Os02g0664100 protein (Os02g0664100) in Oryza sativa

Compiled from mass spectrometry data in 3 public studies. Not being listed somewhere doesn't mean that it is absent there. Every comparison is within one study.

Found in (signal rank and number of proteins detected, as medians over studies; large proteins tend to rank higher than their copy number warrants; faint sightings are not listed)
* shoot: rank 1700 of 4300 (1 study)
* shoot (Oryza sativa with Rhizoctonia solani): rank 1800 of 4300 (1 study)
* seedling: rank 2200 of 4200 (1 study)
* leaf: rank 3100 of 6200 (1 study)